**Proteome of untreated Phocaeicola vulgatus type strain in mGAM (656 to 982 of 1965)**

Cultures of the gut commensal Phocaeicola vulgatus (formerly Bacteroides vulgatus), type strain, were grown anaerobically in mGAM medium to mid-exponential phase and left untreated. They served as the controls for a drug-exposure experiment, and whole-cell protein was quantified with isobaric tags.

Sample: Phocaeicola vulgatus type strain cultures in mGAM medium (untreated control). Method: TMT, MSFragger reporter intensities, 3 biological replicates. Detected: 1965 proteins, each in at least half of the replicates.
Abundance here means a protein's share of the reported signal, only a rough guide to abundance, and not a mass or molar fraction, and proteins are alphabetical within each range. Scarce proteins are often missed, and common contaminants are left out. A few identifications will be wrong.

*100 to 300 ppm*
  argB – Acetylglutamate kinase
  argC – N-acetyl-gamma-glutamyl-phosphate reductase
  aroA – 3-phosphoshikimate 1-carboxyvinyltransferase
  aroC – Chorismate synthase
  atpE – ATP synthase subunit c
  bioD – ATP-dependent dethiobiotin synthetase BioD
  buk – Probable butyrate kinase
  BVU_0004 – Putative exported protein
  BVU_0016 – Two-component system sensor histidine kinase
  BVU_0056 – YrdC-like domain-containing protein
  BVU_0196 – Putative outer membrane efflux protein
  BVU_0199 – GntR family transcriptional regulator
  BVU_0206 – Peptidyl-prolyl cis-trans isomerase
  BVU_0241 – Acyl-[acyl-carrier-protein]-UDP-N-acetylglucosamine O-acyltransferase
  BVU_0247 – Putative carbohydrate metabolism domain-containing protein
  BVU_0250 – Phosphoenolpyruvate synthase/pyruvate phosphate dikinase
  BVU_0263 – Lipoprotein
  BVU_0272 – Putative exported serine protease, subtilase family
  BVU_0274 – Cytidylate kinase-like family protein
  BVU_0340 – Glycosyl hydrolase family 109 protein 1
  BVU_0361 – 3,4-dihydroxy-2-butanone 4-phosphate synthase
  BVU_0369 – Transposase
  BVU_0374 – Bacterial surface antigen (D15) domain-containing protein
  BVU_0381 – Two-component system response regulator
  BVU_0383 – Ribosomal large subunit pseudouridine synthase D
  BVU_0398 – ATP-dependent RNA helicase DeaD
  BVU_0402 – Cysteine synthase
  BVU_0409 – DUF4595 domain-containing protein
  BVU_0415 – Sulfotransferase
  BVU_0426 – PpiC domain-containing protein
  BVU_0449 – ABC transporter ATP-binding protein
  BVU_0468 – Nucleotide modification associated domain-containing protein
  BVU_0470 – Nucleoside diphosphate kinase
  BVU_0473 – Putative ThiJ family intracellular protease
  BVU_0475 – Biopolymer transporter ExbD
  BVU_0540 – Putative outer membrane protein, probably involved in nutrient binding
  BVU_0544 – Putative integral membrane protein
  BVU_0548 – Phospholipid/glycerol acyltransferase domain-containing protein
  BVU_0556 – Glycoside hydrolase family 3, candidate beta-glycosidase
  BVU_0590 – Acetylornithine aminotransferase
  BVU_0614 – DUF4838 domain-containing protein
  BVU_0615 – Exo-alpha sialidase
  BVU_0617 – Glycoside hydrolase family 18
  BVU_0621 – Putative endonuclease/exonuclease/phosphatase family protein
  BVU_0625 – Glycoside hydrolase family 92
  BVU_0640 – Alpha-galactosidase
  BVU_0686 – Putative UDP-GlcNAc 2-epimerase
  BVU_0700 – Putative UDP-ManNAc dehydrogenase
  BVU_0830 – Outer membrane protein beta-barrel domain-containing protein
  BVU_0836 – Putative PfkB family carbohydrate kinase
  BVU_0847 – Alkyl hydroperoxide reductase C
  BVU_0857 – Putative ion-channel protein, putative oxidoreductase
  BVU_0869 – Cationic outer membrane protein
  BVU_0880 – DUF4369 domain-containing protein
  BVU_0886 – Aminotransferase
  BVU_0893 – YfhO family protein
  BVU_1001 – Glycoside hydrolase family 51, candidate alpha-L-arabinofuranosidase
  BVU_1011 – 3-oxoacyl-[acyl-carrier protein] reductase
  BVU_1033 – Coenzyme F390 synthetase
  BVU_1038 – SbsA Ig-like domain-containing protein
  BVU_1039 – Putative auxin-regulated protein
  BVU_1059 – DUF4249 domain-containing protein
  BVU_1064 – Glycosyltransferase family 2 protein
  BVU_1066 – Glycosyltransferase family 2
  BVU_1073 – Glycosyltransferase family 4
  BVU_1085 – tRNA-dihydrouridine synthase
  BVU_1103 – DUF2723 domain-containing protein
  BVU_1105 – DUF4861 domain-containing protein
  BVU_1106 – Gluconate 5-dehydrogenase
  BVU_1109 – Dihydrolipoyl dehydrogenase
  BVU_1139 – Putative sulfate transporter, permease
  BVU_1140 – Putative Fe-S oxidoreductase
  BVU_1146 – dITP/XTP pyrophosphatase
  BVU_1160 – Arylsulfatase
  BVU_1239 – Putative cytochrome B subunit
  BVU_1276 – Putative ferredoxin
  BVU_1360 – cysteine desulfurase
  BVU_1402 – Penicillin-binding protein
  BVU_1410 – TPR domain protein
  BVU_1411 – DUF4292 domain-containing protein
  BVU_1419 – RNA polymerase sigma-54
  BVU_1422 – Uridine kinase
  BVU_1468 – Corrinoid adenosyltransferase
  BVU_1470 – Outer membrane protein beta-barrel domain-containing protein
  BVU_1474 – Putative membrane-associated HD superfamily hydrolase
  BVU_1483 – Putative peptidase/deacetylase
  BVU_1484 – Putative long-chain-fatty-acid--CoA ligase
  BVU_1621 – Putative ABC transporter ATP-binding protein
  BVU_1646 – Putative glycoprotease
  BVU_1656 – Putative polyA polymerase
  BVU_1675 – Putative transport related, lipoprotein
  BVU_1679 – DUF4831 family protein
  BVU_1689 – Outer membrane protein beta-barrel domain-containing protein
  BVU_1704 – 6-phosphogluconolactonase
  BVU_1705 – Rpn family recombination-promoting nuclease/putative transposase
  BVU_1717 – TIGR04255 family protein
  BVU_1746 – CobW C-terminal domain-containing protein
  BVU_1762 – Trk system potassium uptake protein TrkA
  BVU_1844 – Putative outer membrane protein, probably involved in nutrient binding
  BVU_1848 – Putative outer membrane protein, probably involved in nutrient binding
  BVU_1850 – Putative outer membrane protein, probably involved in nutrient binding
  BVU_1854 – Putative outer membrane protein, probably involved in nutrient binding
  BVU_1857 – DUF4954 family protein
  BVU_1858 – Glutaryl-7-ACA acylase
  BVU_1885 – DNA-directed DNA polymerase
  BVU_1900 – 3-dehydroquinate synthase
  BVU_1933 – DUF1573 domain-containing protein
  BVU_1934 – Putative ArgK protein
  BVU_1939 – Putative isoprenoid biosynthesis related protein
  BVU_1948 – Transcriptional regulator
  BVU_1955 – DNA topoisomerase
  BVU_1959 – Aconitate hydratase A
  BVU_1960 – isocitrate dehydrogenase (NADP(+))
  BVU_1961 – Citrate synthase
  BVU_1972 – Phosphoglycolate phosphatase
  BVU_1994 – Putative transport protein
  BVU_2009 – Putative thiol-disulfide oxidoreductase
  BVU_2015 – Putative dipeptidyl-peptidase III
  BVU_2016 – DNA alkylation repair enzyme
  BVU_2021 – SusD/RagB family nutrient-binding outer membrane lipoprotein
  BVU_2047 – NAD-utilizing dehydrogenase
  BVU_2052 – Threonine synthase
  BVU_2055 – Putative iron-related ABC transport periplasmic binding protein
  BVU_2060 – Chorismate mutase/prephenate dehydratase
  BVU_2062 – Aminotransferase
  BVU_2063 – prephenate dehydratase
  BVU_2068 – Tetratricopeptide repeat protein
  BVU_2086 – Uncharacterized protein
  BVU_2090 – N-acetyltransferase domain-containing protein
  BVU_2092 – Putative exported cytochrome C biogenesis-related protein
  BVU_2103 – Double-GTPase 1 domain-containing protein
  BVU_2104 – Double-GTPase 2 domain-containing protein
  BVU_2105 – Uncharacterized protein
  BVU_2106 – Calcineurin-like phosphoesterase domain-containing protein
  BVU_2187 – OmpA-like domain-containing protein
  BVU_2204 – Putative outer membrane protein, probably involved in nutrient binding
  BVU_2207 – Conserved hypothetical outer membrane protein
  BVU_2257 – 5-methyltetrahydrofolate-homocysteine methyltransferase
  BVU_2259 – Glycosyltransferase family 2, candidate beta-glycosyltransferase
  BVU_2260 – Outer membrane protein beta-barrel domain-containing protein
  BVU_2268 – Tetratricopeptide repeat protein
  BVU_2271 – Outer membrane protein TonB
  BVU_2273 – Indolepyruvate oxidoreductase subunit IorA
  BVU_2304 – Vitellogenin II
  BVU_2309 – Porin
  BVU_2313 – Ketoisovalerate oxidoreductase subunit VorB
  BVU_2321 – Putative sugar epimerase/aldolase
  BVU_2341 – Carbohydrate-binding domain-containing protein
  BVU_2359 – Stress-response A/B barrel domain-containing protein
  BVU_2370 – OmpH family outer membrane protein
  BVU_2373 – Endonuclease/exonuclease/phosphatase domain-containing protein
  BVU_2376 – DUF4923 domain-containing protein
  BVU_2452 – DUF4843 domain-containing protein
  BVU_2461 – Putative hemolysin
  BVU_2462 – Putative hemolysin
  BVU_2475 – AAA+ ATPase domain-containing protein
  BVU_2488 – Oxaloacetate decarboxylase beta chain
  BVU_2492 – Lactoyl gluthatione lyase
  BVU_2497 – Putative hydrolase
  BVU_2498 – dTTP/UTP pyrophosphatase
  BVU_2529 – Mannose-1-phosphate guanyltransferase
  BVU_2533 – Uncharacterized protein
  BVU_2536 – Putative peptidase
  BVU_2545 – Peptidase M15
  BVU_2555 – Acetolactate synthase
  BVU_2585 – SIMPL domain-containing protein
  BVU_2596 – Amidase enhancer
  BVU_2602 – Glutathione synthase/Ribosomal protein S6 modification enzyme (Glutaminyl transferase)
  BVU_2607 – Putative ribokinase
  BVU_2612 – Protein-export membrane protein SecG
  BVU_2628 – Transcriptional regulator
  BVU_2630 – FAD:protein FMN transferase
  BVU_2634 – Glycosyltransferase family 2
  BVU_2638 – ATP-dependent DNA helicase
  BVU_2739 – DUF3574 domain-containing protein
  BVU_2752 – Rpn family recombination-promoting nuclease/putative transposase
  BVU_2754 – Ferritin
  BVU_2756 – Putative oligopeptide transporter
  BVU_2758 – Putative calcineurin superfamily phosphohydrolase
  BVU_2763 – Peptide-N-glycosidase F N-terminal domain-containing protein
  BVU_2781 – Putative biotin synthesis protein BioC
  BVU_2790 – Putative dioxygenase
  BVU_2792 – L-asparaginase II
  BVU_2877 – Putative electron transport protein
  BVU_2891 – DNA repair protein RecN
  BVU_2937 – Lactoylglutathione lyase
  BVU_2964 – AAA-ATPase-like domain-containing protein
  BVU_2983 – Putative arylsulfatase
  BVU_3053 – Altronate hydrolase
  BVU_3060 – DnaK suppressor protein, putative
  BVU_3071 – Putative metallo-beta-lactamase superfamily hydrolase
  BVU_3091 – Putative exported periplasmic protein
  BVU_3098 – Ribonucleoside-diphosphate reductase
  BVU_3101 – Putative membrane protein
  BVU_3158 – phosphoserine phosphatase
  BVU_3164 – tRNA1(Val) (adenine(37)-N6)-methyltransferase
  BVU_3214 – Outer membrane protein beta-barrel domain-containing protein
  BVU_3216 – Outer membrane protein beta-barrel domain-containing protein
  BVU_3228 – Aminopeptidase
  BVU_3240 – ATP-independent RNA helicase
  BVU_3248 – Haloacid dehalogenase-like hydrolase
  BVU_3275 – Winged helix-turn-helix domain
  BVU_3288 – VWFA domain-containing protein
  BVU_3290 – Uncharacterized protein
  BVU_3292 – BatE, TRP domain containing protein
  BVU_3294 – DNA-binding protein
  BVU_3313 – AMP nucleosidase
  BVU_3316 – GTP cyclohydrolase 1 type 2 homolog
  BVU_3325 – Inositol-1-monophosphatase
  BVU_3326 – Putative phosphatidylinositol-4-phosphate 5-kinase
  BVU_3327 – Putative zinc protease
  BVU_3352 – DUF3078 domain-containing protein
  BVU_3410 – type I site-specific deoxyribonuclease
  BVU_3411 – DUF262 domain-containing protein
  BVU_3413 – site-specific DNA-methyltransferase (adenine-specific)
  BVU_3464 – DNA helicase
  BVU_3467 – Replicative DNA helicase
  BVU_3529 – Putative carbon-nitrogen hydrolase
  BVU_3530 – Glutamine synthetase I
  BVU_3537 – Carboxynorspermidine/carboxyspermidine decarboxylase
  BVU_3538 – DNA helicase
  BVU_3540 – Putative ThiS protein, involved in thiamine biosynthesis
  BVU_3544 – HEAT repeat domain-containing protein
  BVU_3560 – Glycosyltransferase family 3, candidate alpha-glycosyltransferase
  BVU_3566 – DUF2764 domain-containing protein
  BVU_3582 – 3-deoxy-8-phosphooctulonate synthase
  BVU_3610 – DUF4836 family protein
  BVU_3623 – PUA domain-containing protein
  BVU_3624 – 3'-5' exonuclease domain-containing protein
  BVU_3631 – ATP-binding protein
  BVU_3724 – Peptidase S51
  BVU_3741 – ATP-binding protein
  BVU_3747 – HIRAN domain-containing protein
  BVU_3748 – Adenosine deaminase domain-containing protein
  BVU_3750 – Putative Fe-S oxidoreductase
  BVU_3784 – Outer membrane protein oprM
  BVU_3802 – Aldose 1-epimerase family protein
  BVU_3807 – Alanine dehydrogenase
  BVU_3826 – HIT domain-containing protein
  BVU_3867 – DUF4494 domain-containing protein
  BVU_3871 – DUF3943 domain-containing protein
  BVU_3876 – Dipeptidyl aminopeptidase
  BVU_3928 – Glycosyltransferase family 2
  BVU_3951 – Polysaccharide chain length determinant N-terminal domain-containing protein
  BVU_3992 – Type II restriction enzyme HpaII
  BVU_3994 – Alanyl-tRNA synthetase
  BVU_3999 – Putative phosphoribosylpyrophosphate amidotransferase
  BVU_4060 – Putative exported Tpr repeat-family protein
  BVU_4066 – Putative carbohydrate metabolism domain-containing protein
  BVU_4083 – Putative alanyl dipeptidyl peptidase
  BVU_4108 – Glycerol-3-phosphate dehydrogenase
  BVU_4140 – Sialate O-acetylesterase
  BVU_4141 – Sialate O-acetylesterase
  BVU_4142 – Glycoside hydrolase family 20
  BVU_4144 – Putative outer membrane protein, probably involved in nutrient binding
  BVU_4149 – Conserved hypothetical exported protein
  BVU_4166 – DUF4357 domain-containing protein
  BVU_4194 – Mce/MlaD domain-containing protein
  carA – Carbamoyl-phosphate synthase small chain
  coaBC – Coenzyme A biosynthesis bifunctional protein CoaBC
  cobQ – Cobyric acid synthase
  cysQ – 3'(2'),5'-bisphosphate nucleotidase CysQ
  dnaJ – Chaperone protein DnaJ
  dnaX – DNA polymerase III subunit gamma/tau
  dut – Deoxyuridine 5'-triphosphate nucleotidohydrolase
  dxs – 1-deoxy-D-xylulose-5-phosphate synthase
  fcl – GDP-L-fucose synthase
  folE – GTP cyclohydrolase 1
  ftsZ – Cell division protein FtsZ
  gcvH – Glycine cleavage system H protein
  glaB2 – Alpha-1,3-galactosidase B
  hisA – 1-(5-phosphoribosyl)-5-[(5-phosphoribosylamino)methylideneamino] imidazole-4-carboxamide isomerase
  hisI – Histidine biosynthesis bifunctional protein HisIE
  kdsB – 3-deoxy-manno-octulosonate cytidylyltransferase
  kduI – 4-deoxy-L-threo-5-hexosulose-uronate ketol-isomerase
  leuC – 3-isopropylmalate dehydratase large subunit
  lipA – Lipoyl synthase
  mnmA1 – tRNA-specific 2-thiouridylase MnmA 1
  mnmE – tRNA modification GTPase MnmE
  mnmG – tRNA uridine 5-carboxymethylaminomethyl modification enzyme MnmG
  mscL – Large-conductance mechanosensitive channel
  murA – UDP-N-acetylglucosamine 1-carboxyvinyltransferase
  mutS2 – Endonuclease MutS2
  nadE – Glutamine-dependent NAD(+) synthetase
  nqrB – Na(+)-translocating NADH-quinone reductase subunit B
  obg – GTPase Obg
  pdxJ – Pyridoxine 5'-phosphate synthase
  proA – Gamma-glutamyl phosphate reductase
  proC – Pyrroline-5-carboxylate reductase
  psd – Phosphatidylserine decarboxylase proenzyme
  pth – Peptidyl-tRNA hydrolase
  pyrI – Aspartate carbamoyltransferase regulatory chain
  queF – NADPH-dependent 7-cyano-7-deazaguanine reductase
  radA – DNA repair protein RadA
  rimO – Ribosomal protein uS12 methylthiotransferase RimO
  rnfE – Ion-translocating oxidoreductase complex subunit E
  rpmC – 50S ribosomal protein L29
  rsfS – Ribosomal silencing factor RsfS
  rsmH – Ribosomal RNA small subunit methyltransferase H
  rsmI – Ribosomal RNA small subunit methyltransferase I
  smpB – SsrA-binding protein
  tdk – Thymidine kinase
  tgt – Queuine tRNA-ribosyltransferase
  thyA – Thymidylate synthase
  trpB – Tryptophan synthase beta chain
  tsaD – tRNA N6-adenosine threonylcarbamoyltransferase
  uvrB – UvrABC system protein B
  uxuA – Mannonate dehydratase
  xpt – Xanthine phosphoribosyltransferase
  zwf – Glucose-6-phosphate 1-dehydrogenase

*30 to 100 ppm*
  BVU_0385 – Transcriptional regulator
  BVU_0762 – Putative outer membrane protein, probably involved in nutrient binding
  BVU_0850 – DUF4374 domain-containing protein
  BVU_0885 – Glycosyltransferase family 23
  BVU_0951 – Fimbrillin family protein
  BVU_1412 – Putative peptidase
  BVU_1434 – Histidine triad (HIT) family protein
  BVU_1458 – Fe-S oxidoreductase family 2
  BVU_1853 – Putative outer membrane protein, probably involved in nutrient binding
  BVU_2541 – Shikimate 5-dehydrogenase
  BVU_2601 – MobA-like NTP transferase domain-containing protein
  BVU_2787 – Putative molybdenum transport ATP-binding protein
  BVU_3100 – Cyclase family protein
  BVU_3770 – Putative zinc-binding alcohol dehydrogenase
  BVU_4137 – Cyclically-permuted mutarotase family protein
  leuB – 3-isopropylmalate dehydrogenase
  murI – Glutamate racemase